== Gallus gallus GNE (Glucosamine (UDP-N-acetyl)-2-epimerase/N-acetylmannosamine kinase) [A0A3Q3A578] ==

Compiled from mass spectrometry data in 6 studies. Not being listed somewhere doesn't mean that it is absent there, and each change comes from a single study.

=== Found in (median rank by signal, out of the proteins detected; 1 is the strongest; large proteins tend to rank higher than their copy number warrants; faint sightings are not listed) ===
- liver: rank 1800 of 5300 (1 study)
- bursa of Fabricius (Gallus gallus with Reticuloendotheliosis virus): rank 2300 of 5600 (1 study)
- midbrain: rank 2900 of 5800 (1 study)
- chondrogenic micromass culture: rank 3100 of 5900 (1 study)
- DT40 cells: rank 2900 of 5100 (2 studies, 2800 to 3000)

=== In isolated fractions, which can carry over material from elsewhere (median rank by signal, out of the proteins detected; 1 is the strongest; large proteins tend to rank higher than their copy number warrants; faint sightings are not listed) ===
- DT40 cells, chromatin: rank 1700 of 5700 (1 study)